**GFI1B, Zinc finger protein Gfi-1b, Homo sapiens**

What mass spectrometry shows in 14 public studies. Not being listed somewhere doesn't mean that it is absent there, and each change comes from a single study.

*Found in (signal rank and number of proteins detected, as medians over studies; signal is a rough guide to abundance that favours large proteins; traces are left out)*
  HEL cells; #2200 of 5500 (1 study)
  HEL92.1.7 cells; #3200 of 5800 (1 study)
  MEG-01 cells; #3900 of 7300 (2 studies, 3600 to 4100)
  UT-7 cells; #3900 of 5900 (1 study)
  K562 cells; #4900 of 7700 (6 studies, 4200 to 5600)
  mobilized peripheral blood CD34+ cells; #5500 of 8300 (1 study)

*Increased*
  day 11 vs day 7 of culture [human hematopoietic stem cells cultured ex vivo]: 3.1-fold (n=4)
  imatinib vs untreated in K562 [human K562 chronic myeloid leukemia cells and their imatinib-resistant derivative ImR]: 1.5-fold (n=4)

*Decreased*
  orthochromatic stage vs polychromatophilic stage [FACS-sorted erythroid cells from in vitro differentiation of human CD34+ hematopoietic stem and progenitor cells]: 1.7-fold (n=4)

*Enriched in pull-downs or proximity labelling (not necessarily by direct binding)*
  GFP-LSD1 pull-down vs control pull-down [anti-GFP pull-downs from nuclear extracts of human K562 cells]: 55-fold (n=3)